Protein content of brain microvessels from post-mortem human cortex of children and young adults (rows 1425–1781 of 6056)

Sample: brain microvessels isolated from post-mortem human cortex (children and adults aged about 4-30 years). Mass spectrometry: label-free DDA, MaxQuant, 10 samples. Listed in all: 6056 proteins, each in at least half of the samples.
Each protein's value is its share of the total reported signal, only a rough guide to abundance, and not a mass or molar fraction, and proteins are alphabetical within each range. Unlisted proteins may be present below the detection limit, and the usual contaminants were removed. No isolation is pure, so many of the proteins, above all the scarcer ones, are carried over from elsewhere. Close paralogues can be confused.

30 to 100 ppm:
ATP-binding cassette sub-family D member 3 (ABCD3): annotated in: peroxisome; Actin-binding LIM protein 3 (ABLIM3): annotated in: cytoplasm; 3-ketoacyl-CoA thiolase, mitochondrial (ACAA2): annotated in: mitochondrion; Complex I assembly factor ACAD9, mitochondrial (ACAD9): annotated in: mitochondrion; Long-chain-fatty-acid--CoA ligase 5 (ACSL5): annotated in: mitochondrion and endoplasmic reticulum; Long-chain-fatty-acid--CoA ligase 6 (ACSL6): annotated in: mitochondrion and peroxisome; Beta-centractin (ACTR1B): annotated in: cytoplasm and cytoskeleton; ADAMTS-like protein 5 (ADAMTSL5): annotated in: secreted and extracellular space; Glycogen debranching enzyme (AGL): annotated in: cytoplasm; 1-acyl-sn-glycerol-3-phosphate acyltransferase alpha (AGPAT1): annotated in: endoplasmic reticulum; Adenosylhomocysteinase 3 (AHCYL2): annotated in: cytoplasm and microsome; AH receptor-interacting protein (AIP): annotated in: cytoplasm; Aldehyde dehydrogenase family 16 member A1 (ALDH16A1); Alpha-1,3/1,6-mannosyltransferase ALG2 (ALG2): annotated in: endoplasmic reticulum; Arachidonate 5-lipoxygenase-activating protein (ALOX5AP): annotated in: nucleus and endoplasmic reticulum; AP-1 complex subunit mu-1 (AP1M1): annotated in: Golgi and cytoplasmic vesicle; AP-3 complex subunit beta-1 (AP3B1): annotated in: cytoplasmic vesicle and clathrin-coated vesicle membrane; AP-3 complex subunit mu-2 (AP3M2): annotated in: Golgi and cytoplasmic vesicle membrane; Apolipoprotein C-I (APOC1): annotated in: secreted.
Apolipoprotein D (APOD): annotated in: secreted; DCC-interacting protein 13-alpha (APPL1): annotated in: early endosome membrane and nucleus; Rho guanine nucleotide exchange factor 1 (ARHGEF1): annotated in: cytoplasm and membrane; ADP-ribosylation factor-like protein 8A (ARL8A): annotated in: late endosome membrane and lysosome; Armadillo repeat-containing protein 10 (ARMC10): annotated in: endoplasmic reticulum and mitochondrion; Outer mitochondrial transmembrane helix translocase (ATAD1): annotated in: mitochondrion and peroxisome; Atlastin-2 (ATL2): annotated in: endoplasmic reticulum; Endoplasmic reticulum transmembrane helix translocase (ATP13A1): annotated in: endoplasmic reticulum; ATPase inhibitor, mitochondrial (ATP5IF1): annotated in: mitochondrion; ATP synthase F(0) complex subunit k, mitochondrial (ATP5MK): annotated in: mitochondrion; ATP synthase peripheral stalk subunit F6, mitochondrial (ATP5PF): annotated in: mitochondrion; V-type proton ATPase subunit S1 (ATP6AP1): annotated in: endoplasmic reticulum and cytoplasmic vesicle; V-type proton ATPase subunit C 1 (ATP6V1C1): annotated in: cytoplasmic vesicle and secretory vesicle; V-type proton ATPase subunit D (ATP6V1D): annotated in: membrane and cytoplasmic vesicle; Probable phospholipid-transporting ATPase IIA (ATP9A): annotated in: early endosome membrane and recycling endosome membrane; Ataxin-2 (ATXN2): annotated in: cytoplasm; BAG family molecular chaperone regulator 3 (BAG3): annotated in: nucleus and cytoplasm; Mitochondrial chaperone BCS1 (BCS1L): annotated in: mitochondrion; ADP-ribosyl cyclase/cyclic ADP-ribose hydrolase 2 (BST1): annotated in: cell membrane.
Mitotic checkpoint protein BUB3 (BUB3): annotated in: nucleus and chromosome; Voltage-dependent calcium channel subunit alpha-2/delta-1 (CACNA2D1): annotated in: membrane and cell membrane; Cell adhesion molecule 2 (CADM2): annotated in: cell membrane and synapse; Peripheral plasma membrane protein CASK (CASK): annotated in: nucleus and cytoplasm; Scavenger receptor cysteine-rich type 1 protein M130 (CD163): annotated in: secreted and cell membrane; Hematopoietic progenitor cell antigen CD34 (CD34): annotated in: membrane; CD63 antigen (CD63): annotated in: cell membrane and lysosome; Serine/threonine-protein kinase MRCK alpha (CDC42BPA): annotated in: cytoplasm and cell projection; Cadherin-11 (CDH11): annotated in: cell membrane; CDP-diacylglycerol--inositol 3-phosphatidyltransferase (CDIPT): annotated in: endoplasmic reticulum and cell membrane; Cyclin-dependent kinase 5 (CDK5): annotated in: cytoplasm and nucleus; CDK5 regulatory subunit-associated protein 3 (CDK5RAP3): annotated in: endoplasmic reticulum and cytoplasm; CUGBP Elav-like family member 2 (CELF2): annotated in: nucleus and cytoplasm; Cell cycle exit and neuronal differentiation protein 1 (CEND1): annotated in: membrane; Ceramide synthase 2 (CERS2): annotated in: endoplasmic reticulum; Chromatin target of PRMT1 protein (CHTOP): annotated in: nucleus and nucleolus; CDGSH iron-sulfur domain-containing protein 2 (CISD2): annotated in: endoplasmic reticulum and mitochondrion; CLIP-associating protein 1 (CLASP1): annotated in: cytoplasm and cytoskeleton; Clathrin interactor 1 (CLINT1): annotated in: cytoplasm and perinuclear region.
Calsyntenin-1 (CLSTN1): annotated in: postsynaptic cell membrane and endoplasmic reticulum; UMP-CMP kinase (CMPK1): annotated in: nucleus and cytoplasm; Coronin-2B (CORO2B): annotated in: cytoplasm and cytoskeleton; Copine-1 (CPNE1): annotated in: nucleus and cytoplasm; Copine-2 (CPNE2): annotated in: cytoplasm and nucleus; Cleavage and polyadenylation specificity factor subunit 6 (CPSF6): annotated in: nucleus and nucleoplasm; Rootletin (CROCC): annotated in: cytoplasm and cytoskeleton; Tyrosine-protein kinase CSK (CSK): annotated in: cytoplasm and cell membrane; Cathepsin B (CTSB): annotated in: lysosome and melanosome; Cathepsin G (CTSG): annotated in: cell membrane and cytoplasmic granule; NADPH oxidase 2 (CYBB): annotated in: cell membrane; Dynactin subunit 3 (DCTN3): annotated in: cytoplasm and cytoskeleton; DDRGK domain-containing protein 1 (DDRGK1): annotated in: endoplasmic reticulum; Probable ATP-dependent RNA helicase DDX23 (DDX23): annotated in: nucleus and chromosome; Protein DEK (DEK): annotated in: nucleus; Disco-interacting protein 2 homolog B (DIP2B): annotated in: cell projection and dendrite; Disco-interacting protein 2 homolog C (DIP2C); DmX-like protein 2 (DMXL2): annotated in: cytoplasmic vesicle and secretory vesicle; Dynein axonemal heavy chain 17 (DNAH17): annotated in: cytoplasm and cytoskeleton.
DnaJ homolog subfamily B member 11 (DNAJB11): annotated in: endoplasmic reticulum; DnaJ homolog subfamily B member 2 (DNAJB2): annotated in: cytoplasm and nucleus; DnaJ homolog subfamily B member 4 (DNAJB4): annotated in: cytoplasm and cell membrane; DnaJ homolog subfamily C member 10 (DNAJC10): annotated in: endoplasmic reticulum; DnaJ homolog subfamily C member 11 (DNAJC11): annotated in: mitochondrion; DnaJ homolog subfamily C member 13 (DNAJC13): annotated in: early endosome and early endosome membrane; Dolichol-phosphate mannosyltransferase subunit 1 (DPM1): annotated in: endoplasmic reticulum; A-type potassium channel modulatory protein DPP6 (DPP6): annotated in: cell membrane; Cytoplasmic dynein 1 intermediate chain 1 (DYNC1I1): annotated in: cytoplasm and chromosome; Cytoplasmic dynein 1 light intermediate chain 1 (DYNC1LI1): annotated in: cytoplasm and chromosome; Extracellular matrix protein 1 (ECM1): annotated in: secreted and extracellular space; Elongation factor 1-delta (EEF1D): annotated in: nucleus; EF-hand domain-containing protein D1 (EFHD1): annotated in: mitochondrion; Epidermal growth factor-like protein 8 (EGFL8): annotated in: secreted; Eukaryotic translation initiation factor 3 subunit H (EIF3H): annotated in: cytoplasm; Eukaryotic translation initiation factor 3 subunit M (EIF3M): annotated in: cytoplasm; Neutrophil elastase (ELANE): annotated in: cytoplasmic vesicle and phagosome; Mammalian ependymin-related protein 1 (EPDR1): annotated in: lysosome and secreted; EPM2A-interacting protein 1 (EPM2AIP1): annotated in: endoplasmic reticulum.
Epidermal growth factor receptor substrate 15-like 1 (EPS15L1): annotated in: cell membrane and nucleus; Protein eva-1 homolog B (EVA1B): annotated in: membrane; Exocyst complex component 5 (EXOC5): annotated in: cytoplasm and midbody; Exocyst complex component 6B (EXOC6B); Exocyst complex component 7 (EXOC7): annotated in: cytoplasm and cytosol; Exocyst complex component 8 (EXOC8): annotated in: cytoplasm and perinuclear region; Protein FAM162A (FAM162A): annotated in: mitochondrion; IgG receptor FcRn large subunit p51 (FCGRT): annotated in: cell membrane and endosome membrane; Fibroblast growth factor 2 (FGF2): annotated in: secreted and nucleus; Four and a half LIM domains protein 1 (FHL1): annotated in: cytoplasm and nucleus; Four and a half LIM domains protein 3 (FHL3): annotated in: nucleus and cytoplasm; Mitochondrial fission 1 protein (FIS1): annotated in: mitochondrion and peroxisome; Peptidyl-prolyl cis-trans isomerase FKBP9 (FKBP9): annotated in: endoplasmic reticulum; Protein furry homolog-like (FRYL); Ferritin light chain (FTL): annotated in: cytoplasmic vesicle and autophagosome; RNA-binding protein FXR1 (FXR1): annotated in: cytoplasm and cytoplasmic ribonucleoprotein granule; Polypeptide N-acetylgalactosaminyltransferase 4 (GALNT4): annotated in: Golgi; ARF GTPase-activating protein GIT2 (GIT2); Guanine nucleotide-binding protein G(z) subunit alpha (GNAZ): annotated in: membrane.
Aspartate aminotransferase, cytoplasmic (GOT1): annotated in: cytoplasm; Glypican-1 (GPC1): annotated in: cell membrane and endosome; Neuronal membrane glycoprotein M6-b (GPM6B): annotated in: cell membrane; Transmembrane glycoprotein NMB (GPNMB): annotated in: cell membrane and melanosome membrane; Phospholipid hydroperoxide glutathione peroxidase GPX4 (GPX4): annotated in: mitochondrion and cytoplasm; GRIP1-associated protein 1 (GRIPAP1): annotated in: early endosome membrane and recycling endosome membrane; Glycogen synthase kinase-3 alpha (GSK3A); Glutathione S-transferase kappa 1 (GSTK1): annotated in: peroxisome; Glycophorin-A (GYPA): annotated in: cell membrane; Histone deacetylase 1 (HDAC1): annotated in: nucleus; Hepatic and glial cell adhesion molecule (HEPACAM): annotated in: cytoplasm and cell membrane; Huntingtin-interacting protein 1-related protein (HIP1R): annotated in: cytoplasm and perinuclear region; Signal peptide peptidase (HM13): annotated in: endoplasmic reticulum and membrane; Heme oxygenase 2 (HMOX2): annotated in: microsome membrane and endoplasmic reticulum; Haptoglobin (HP): annotated in: secreted; GTPase HRas (HRAS): annotated in: cell membrane and Golgi; 3-hydroxyacyl-CoA dehydrogenase type-2 (HSD17B10): annotated in: mitochondrion; Heat shock 70 kDa protein 4 (HSPA4): annotated in: cytoplasm; Heat shock 70 kDa protein 6 (HSPA6).
Intercellular adhesion molecule 2 (ICAM2): annotated in: membrane and cell projection; Cation-independent mannose-6-phosphate receptor (IGF2R): annotated in: Golgi and endosome membrane; Integrator complex subunit 3 (INTS3): annotated in: nucleus and cytoplasm; Importin-4 (IPO4): annotated in: cytoplasm and nucleus; Importin-9 (IPO9): annotated in: cytoplasm and nucleus; Ras GTPase-activating-like protein IQGAP2 (IQGAP2); IST1 homolog (IST1): annotated in: cytoplasmic vesicle and cytoplasm; Inositol-3-phosphate synthase 1 (ISYNA1): annotated in: cytoplasm; E3 ubiquitin-protein ligase Itchy homolog (ITCH): annotated in: cell membrane and cytoplasm; Integrin alpha-M (ITGAM): annotated in: cell membrane and membrane raft; Integrin beta-5 (ITGB5): annotated in: cell membrane; Intersectin-1 (ITSN1): annotated in: endomembrane system and synapse; Tyrosine-protein kinase JAK1 (JAK1): annotated in: endomembrane system; 3-ketodihydrosphingosine reductase (KDSR): annotated in: endoplasmic reticulum; KH domain-containing, RNA-binding, signal transduction-associated protein 3 (KHDRBS3): annotated in: nucleus; Importin subunit alpha-5 (KPNA1): annotated in: cytoplasm and nucleus; Importin subunit alpha-3 (KPNA4): annotated in: cytoplasm and nucleus; Neural cell adhesion molecule L1 (L1CAM): annotated in: cell membrane and cell projection; Leptin receptor (LEPR): annotated in: cell membrane and basolateral cell membrane.
Galectin-3 (LGALS3): annotated in: cytoplasm and nucleus; Lethal(2) giant larvae protein homolog 1 (LLGL1): annotated in: early endosome membrane and Golgi; Low-density lipoprotein receptor-related protein 8 (LRP8): annotated in: cell membrane and secreted; Limbic system-associated membrane protein (LSAMP): annotated in: cell membrane; Lanosterol synthase (LSS): annotated in: endoplasmic reticulum; Latent-transforming growth factor beta-binding protein 4 (LTBP4): annotated in: secreted and extracellular space; Lumican (LUM): annotated in: secreted and extracellular space; Lymphocyte antigen 75 (LY75): annotated in: membrane; Cation-dependent mannose-6-phosphate receptor (M6PR): annotated in: lysosome; Myelin-associated glycoprotein (MAG): annotated in: cell membrane and membrane raft; Protein mago nashi homolog (MAGOH): annotated in: nucleus and cytoplasm; Dolichyl-diphosphooligosaccharide--protein glycosyltransferase subunit MAGT1 (MAGT1): annotated in: cell membrane and endoplasmic reticulum; Microtubule-associated protein 1 light chain 3 beta (MAP1LC3B/MAP1LC3B2): annotated in: cytoplasmic vesicle and autophagosome membrane; Mitogen-activated protein kinase 3 (MAPK3): annotated in: cytoplasm and nucleus; Matrilin-2 (MATN2): annotated in: secreted; Guanine nucleotide exchange factor DBS (MCF2L): annotated in: cytoplasm and cell membrane; Mitochondrial fission factor (MFF): annotated in: mitochondrion and peroxisome; Major facilitator superfamily domain-containing protein 10 (MFSD10): annotated in: nucleus and cell membrane; Monoglyceride lipase (MGLL): annotated in: cytoplasm and cytosol.
MMS19 nucleotide excision repair protein homolog (MMS19): annotated in: nucleus and cytoplasm; 55 kDa erythrocyte membrane protein (MPP1): annotated in: cell membrane and cell projection; Protein LYRIC (MTDH): annotated in: endoplasmic reticulum and nucleus; Metaxin-1 (MTX1): annotated in: membrane and mitochondrion; Matrix-remodeling-associated protein 7 (MXRA7): annotated in: membrane; Unconventional myosin-Ie (MYO1E): annotated in: cytoplasm and cytoskeleton; Nucleosome assembly protein 1-like 4 (NAP1L4): annotated in: nucleus and cytoplasm; Nibrin (NBN): annotated in: nucleus and chromosome; Neural cell adhesion molecule 2 (NCAM2): annotated in: cell membrane; Neutral cholesterol ester hydrolase 1 (NCEH1): annotated in: cell membrane and microsome; Nicastrin (NCSTN): annotated in: membrane and cytoplasmic vesicle membrane; NADH dehydrogenase [ubiquinone] 1 alpha subcomplex subunit 11 (NDUFA11): annotated in: mitochondrion; NADH dehydrogenase [ubiquinone] 1 alpha subcomplex subunit 2 (NDUFA2): annotated in: mitochondrion; NADH dehydrogenase [ubiquinone] 1 alpha subcomplex subunit 3 (NDUFA3): annotated in: mitochondrion; NADH dehydrogenase [ubiquinone] 1 alpha subcomplex subunit 4-like 2 (NDUFA4L2); NADH dehydrogenase [ubiquinone] 1 beta subcomplex subunit 3 (NDUFB3): annotated in: mitochondrion; NADH dehydrogenase [ubiquinone] 1 beta subcomplex subunit 5, mitochondrial (NDUFB5): annotated in: mitochondrion; NADH dehydrogenase [ubiquinone] 1 beta subcomplex subunit 6 (NDUFB6): annotated in: mitochondrion; NADH dehydrogenase [ubiquinone] 1 subunit C2 (NDUFC2/NDUFC2-KCTD14): annotated in: mitochondrion.
NADH dehydrogenase [ubiquinone] iron-sulfur protein 4, mitochondrial (NDUFS4): annotated in: mitochondrion; NADH dehydrogenase [ubiquinone] iron-sulfur protein 5 (NDUFS5): annotated in: mitochondrion; Nexilin (NEXN): annotated in: cytoplasm and cytoskeleton; Nuclear factor of activated T-cells, cytoplasmic 2 (NFATC2): annotated in: cytoplasm and nucleus; NLR family member X1 (NLRX1): annotated in: mitochondrion; Nucleoside diphosphate kinase 3 (NME3): annotated in: mitochondrion and cytoplasm; Puromycin-sensitive aminopeptidase (NPEPPS): annotated in: cytoplasm and cytosol; Nurim (NRM): annotated in: nucleus; Neurotrimin (NTM): annotated in: cell membrane; Numb-like protein (NUMBL): annotated in: cytoplasm; Nuclear pore complex protein Nup205 (NUP205): annotated in: nucleus and nuclear pore complex; OCIA domain-containing protein 1 (OCIAD1): annotated in: endosome; Olfactomedin-like protein 3 (OLFML3): annotated in: secreted; Oxysterol-binding protein-related protein 8 (OSBPL8): annotated in: endoplasmic reticulum and nucleus; Succinyl-CoA:3-ketoacid coenzyme A transferase 1, mitochondrial (OXCT1): annotated in: mitochondrion; Phosphofurin acidic cluster sorting protein 1 (PACS1): annotated in: Golgi; Platelet-activating factor acetylhydrolase IB subunit beta (PAFAH1B1): annotated in: cytoplasm and cytoskeleton; 4'-phosphopantetheine phosphatase (PANK4): annotated in: cytoplasm; Pre-B-cell leukemia transcription factor-interacting protein 1 (PBXIP1): annotated in: cytoplasm and cytoskeleton.
Pyruvate carboxylase, mitochondrial (PC): annotated in: mitochondrion; Propionyl-CoA carboxylase alpha chain, mitochondrial (PCCA): annotated in: mitochondrion; Choline-phosphate cytidylyltransferase A (PCYT1A): annotated in: cytoplasm and cytosol; cGMP-dependent 3',5'-cyclic phosphodiesterase (PDE2A): annotated in: cell membrane and mitochondrion; PDZ and LIM domain protein 1 (PDLIM1): annotated in: cytoplasm and cytoskeleton; Astrocytic phosphoprotein PEA-15 (PEA15): annotated in: cytoplasm; Peflin (PEF1): annotated in: cytoplasm and endoplasmic reticulum; Phytanoyl-CoA hydroxylase-interacting protein-like (PHYHIPL); GPI-anchor transamidase component PIGS (PIGS): annotated in: endoplasmic reticulum; Phosphatidylinositol 4-phosphate 5-kinase type-1 gamma (PIP5K1C): annotated in: cell membrane and endomembrane system; Phosphomevalonate kinase (PMVK): annotated in: cytoplasm and cytosol; DNA-directed RNA polymerase II subunit RPB2 (POLR2B): annotated in: nucleus; Serine/threonine-protein phosphatase 2A 55 kDa regulatory subunit B alpha isoform (PPP2R2A); Calcineurin subunit B type 1 (PPP3R1): annotated in: cytoplasm and cytosol; Palmitoyl-protein thioesterase 1 (PPT1): annotated in: lysosome and secreted; Guanine nucleotide-exchange factor SEC12 (PREB): annotated in: endoplasmic reticulum and nucleus; 5'-AMP-activated protein kinase subunit gamma-1 (PRKAG1); cAMP-dependent protein kinase type II-beta regulatory subunit (PRKAR2B): annotated in: cytoplasm and cell membrane; Protein kinase C alpha type (PRKCA): annotated in: cytoplasm and cell membrane.
Interferon-inducible double-stranded RNA-dependent protein kinase activator A (PRKRA): annotated in: cytoplasm and perinuclear region; Endothelial protein C receptor (PROCR): annotated in: membrane; Pre-mRNA-processing factor 6 (PRPF6): annotated in: nucleus and nucleoplasm; Phosphoribosyl pyrophosphate synthase-associated protein 2 (PRPSAP2); 26S proteasome regulatory subunit 4 (PSMC1): annotated in: cytoplasm and nucleus; 26S proteasome non-ATPase regulatory subunit 12 (PSMD12); 26S proteasome non-ATPase regulatory subunit 13 (PSMD13); 26S proteasome non-ATPase regulatory subunit 5 (PSMD5); 26S proteasome non-ATPase regulatory subunit 7 (PSMD7); Prostaglandin E synthase 2 (PTGES2): annotated in: Golgi and cytoplasm; Receptor-type tyrosine-protein phosphatase zeta (PTPRZ1): annotated in: cell membrane and secreted; Poly(U)-binding-splicing factor PUF60 (PUF60): annotated in: nucleus; Transcriptional regulator protein Pur-beta (PURB): annotated in: nucleus; Peroxidasin homolog (PXDN): annotated in: secreted and extracellular space; Rab11 family-interacting protein 5 (RAB11FIP5): annotated in: cytoplasm and recycling endosome membrane; Ras-related protein Rab-1A (RAB1A): annotated in: Golgi and endoplasmic reticulum; Double-strand-break repair protein rad21 homolog (RAD21): annotated in: nucleus and chromosome; Ankycorbin (RAI14): annotated in: cytoplasm and cytoskeleton; Ras-related protein Rap-2a (RAP2A): annotated in: midbody and cell projection.
Ras-related protein Rap-2b (RAP2B): annotated in: recycling endosome membrane; RNA binding protein fox-1 homolog 2 (RBFOX2): annotated in: nucleus and cytoplasm; RNA-binding protein 25 (RBM25): annotated in: nucleus and cytoplasm; RNA-binding protein 4 (RBM4): annotated in: nucleus and nucleolus; RNA-binding protein 8A (RBM8A): annotated in: nucleus and cytoplasm; Retinol dehydrogenase 14 (RDH14); Radixin (RDX): annotated in: cell membrane and cytoplasm; Transcription factor p65 (RELA): annotated in: nucleus and cytoplasm; RAB11-binding protein RELCH (RELCH): annotated in: recycling endosome and Golgi; RELT-like protein 1 (RELL1): annotated in: cell membrane; Protein RER1 (RER1): annotated in: Golgi; Raftlin (RFTN1): annotated in: cell membrane and cytoplasm; Ammonium transporter Rh type A (RHAG): annotated in: membrane; Rho-related GTP-binding protein RhoC (RHOC): annotated in: cell membrane and cleavage furrow; Rho-related GTP-binding protein RhoG (RHOG): annotated in: cell membrane; Rho family-interacting cell polarization regulator 1 (RIPOR1): annotated in: cytoplasm and Golgi; Regulator of microtubule dynamics protein 3 (RMDN3): annotated in: mitochondrion and cytoplasm; E3 ubiquitin-protein ligase RNF213 (RNF213): annotated in: cytoplasm and cytosol; Large ribosomal subunit protein eL29 (RPL29): annotated in: cytoplasm.
Large ribosomal subunit protein eL36 (RPL36): annotated in: cytoplasm and cytosol; Ribosomal protein eL42-like (RPL36AL): annotated in: cytoplasm; Ras-related protein R-Ras2 (RRAS2): annotated in: cell membrane and Golgi; RNA 3'-terminal phosphate cyclase (RTCA): annotated in: nucleus and nucleoplasm; Protein RUFY3 (RUFY3): annotated in: cytoplasm and endomembrane system; RUS family member 1 (RUSF1): annotated in: membrane; Protein S100-A6 (S100A6): annotated in: nucleus and cytoplasm; Sphingosine 1-phosphate receptor 1 (S1PR1): annotated in: cell membrane and endosome; Histone deacetylase complex subunit SAP18 (SAP18): annotated in: nucleus and cytoplasm; Protein SCAI (SCAI): annotated in: membrane and nucleus; Sec1 family domain-containing protein 1 (SCFD1): annotated in: cytoplasm and endoplasmic reticulum; Sterol carrier protein 2 (SCP2): annotated in: peroxisome and cytoplasm; Protein scribble homolog (SCRIB): annotated in: cell membrane and cell junction; Signal peptidase complex catalytic subunit SEC11A (SEC11A): annotated in: endoplasmic reticulum; Protein transport protein Sec16A (SEC16A): annotated in: endoplasmic reticulum and Golgi; Protein transport protein Sec61 subunit beta (SEC61B): annotated in: endoplasmic reticulum; Translocation protein SEC62 (SEC62): annotated in: endoplasmic reticulum; Translocation protein SEC63 homolog (SEC63): annotated in: endoplasmic reticulum; Septin-10 (SEPTIN10): annotated in: cytoplasm and cytoskeleton.
SERPINE1 mRNA-binding protein 1 (SERBP1): annotated in: cytoplasm and nucleus; Antithrombin-III (SERPINC1): annotated in: secreted and extracellular space; Splicing factor 3A subunit 3 (SF3A3): annotated in: nucleus; Delta-sarcoglycan (SGCD): annotated in: cell membrane and sarcolemma; Endophilin-A3 (SH3GL3): annotated in: cytoplasm and early endosome membrane; SH3 and multiple ankyrin repeat domains protein 2 (SHANK2): annotated in: apical cell membrane and cytoplasm; E3 ubiquitin-protein ligase SHPRH (SHPRH); Signal-induced proliferation-associated protein 1 (SIPA1): annotated in: nucleus and cytoplasm; Solute carrier family 12 member 5 (SLC12A5): annotated in: cell membrane and cell projection; Reduced folate transporter (SLC19A1): annotated in: cell membrane and apical cell membrane; Solute carrier family 2, facilitated glucose transporter member 3 (SLC2A3/SLC2A14): annotated in: cell membrane and perikaryon; Sodium-coupled neutral amino acid transporter 3 (SLC38A3): annotated in: cell membrane and basolateral cell membrane; Solute carrier family 41 member 3 (SLC41A3): annotated in: mitochondrion; Electrogenic sodium bicarbonate cotransporter 1 (SLC4A4): annotated in: basolateral cell membrane and cell membrane; SWI/SNF-related matrix-associated actin-dependent regulator of chromatin subfamily A member 2 (SMARCA2): annotated in: nucleus; SWI/SNF-related matrix-associated actin-dependent regulator of chromatin subfamily A member 5 (SMARCA5): annotated in: nucleus and chromosome; WD40 repeat-containing protein SMU1 (SMU1): annotated in: cytoplasm and nucleus; Alpha-synuclein (SNCA): annotated in: cytoplasm and membrane; U2 small nuclear ribonucleoprotein A' (SNRPA1): annotated in: nucleus.
Small nuclear ribonucleoprotein F (SNRPF): annotated in: cytoplasm and cytosol; Alpha-1-syntrophin (SNTA1): annotated in: cell membrane and sarcolemma; Superoxide dismutase [Cu-Zn] (SOD1): annotated in: cytoplasm and nucleus; Superoxide dismutase [Mn], mitochondrial (SOD2): annotated in: mitochondrion; Spectrin beta chain, non-erythrocytic 4 (SPTBN4): annotated in: cytoplasm and cytoskeleton; Signal recognition particle receptor subunit beta (SRPRB): annotated in: endoplasmic reticulum; Hsc70-interacting protein (ST13/ST13P5/ST13P4): annotated in: cytoplasm; Signal transducer and activator of transcription 2 (STAT2): annotated in: cytoplasm and nucleus; Signal transducer and activator of transcription 5B (STAT5B): annotated in: cytoplasm and nucleus; Signal transducer and activator of transcription 6 (STAT6): annotated in: cytoplasm and nucleus; Stimulator of interferon genes protein (STING1): annotated in: endoplasmic reticulum and cytoplasm; Syntaxin-4 (STX4): annotated in: cell membrane and cell projection; Syntaxin-7 (STX7): annotated in: early endosome membrane; Succinate--CoA ligase [GDP-forming] subunit beta, mitochondrial (SUCLG2): annotated in: mitochondrion; TBC1 domain family member 15 (TBC1D15): annotated in: cytoplasm; Tubulin-specific chaperone D (TBCD): annotated in: cell junction and tight junction; Protein TFG (TFG): annotated in: endoplasmic reticulum; Protein THEM6 (THEM6): annotated in: secreted; Transketolase (TKT).
Transmembrane emp24 domain-containing protein 4 (TMED4): annotated in: endoplasmic reticulum; Transmembrane protein 126A (TMEM126A): annotated in: mitochondrion; Transmembrane protein 245 (TMEM245): annotated in: membrane; Transmembrane protein 33 (TMEM33): annotated in: endoplasmic reticulum and melanosome; Thioredoxin-related transmembrane protein 4 (TMX4): annotated in: nucleus and endoplasmic reticulum; TOM1-like protein 2 (TOM1L2); Mitochondrial import receptor subunit TOM22 homolog (TOMM22): annotated in: mitochondrion; Tumor susceptibility gene 101 protein (TSG101): annotated in: cytoplasm and early endosome membrane; Tetraspanin-14 (TSPAN14): annotated in: cell membrane; Tetraspanin-9 (TSPAN9): annotated in: membrane; Tau-tubulin kinase 1 (TTBK1): annotated in: cytoplasm; Tetratricopeptide repeat protein 7B (TTC7B): annotated in: cytoplasm and cytosol; Tubulin--tyrosine ligase-like protein 12 (TTLL12): annotated in: cytoplasm and midbody; Titin (TTN): annotated in: cytoplasm and nucleus; Tubulin alpha-8 chain (TUBA8): annotated in: cytoplasm and cytoskeleton; SUMO-activating enzyme subunit 2 (UBA2): annotated in: cytoplasm and nucleus; Ubiquitin-conjugating enzyme E2 N (UBE2N): annotated in: nucleus and cytoplasm; Ubiquilin-1 (UBQLN1): annotated in: cytoplasm and nucleus; Nucleolar transcription factor 1 (UBTF): annotated in: nucleus and nucleolus.
UBX domain-containing protein 6 (UBXN6): annotated in: cytoplasm and cytosol; Ufm1-specific protease 2 (UFSP2): annotated in: endoplasmic reticulum and cytoplasm; Protein VAC14 homolog (VAC14): annotated in: endosome membrane and microsome membrane; Vacuolar protein sorting-associated protein 16 homolog (VPS16): annotated in: late endosome membrane and lysosome; Vacuolar protein sorting-associated protein 18 homolog (VPS18): annotated in: late endosome membrane and lysosome; Vacuolar protein sorting-associated protein 28 homolog (VPS28): annotated in: cell membrane and late endosome membrane; Vacuolar protein sorting-associated protein 45 (VPS45): annotated in: Golgi and endosome membrane; Vacuolar protein sorting-associated protein 4B (VPS4B): annotated in: late endosome membrane; Vacuolar protein sorting-associated protein 51 homolog (VPS51): annotated in: Golgi and recycling endosome; Vacuolar protein sorting-associated protein 52 homolog (VPS52): annotated in: Golgi and endosome membrane; Vacuolar protein sorting-associated protein VTA1 homolog (VTA1): annotated in: cytoplasm and endosome membrane; Tryptophan--tRNA ligase, cytoplasmic (WARS1): annotated in: cytoplasm; WASH complex subunit 2A (WASHC2A): annotated in: early endosome membrane and cell membrane; Exportin-7 (XPO7): annotated in: cytoplasm and nucleus; CAAX prenyl protease 1 homolog (ZMPSTE24): annotated in: endoplasmic reticulum and nucleus.